Cavia porcellus LMNA – Lamin A/C

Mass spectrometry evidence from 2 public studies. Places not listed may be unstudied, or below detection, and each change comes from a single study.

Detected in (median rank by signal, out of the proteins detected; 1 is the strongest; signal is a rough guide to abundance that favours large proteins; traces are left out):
- sclera [rank 18 of 6100 (1 study)]
- choroid [rank 22 of 6700 (1 study)]
- cochlea [rank 55 of 1300 (1 study)]
- retina [rank 410 of 6600 (1 study)]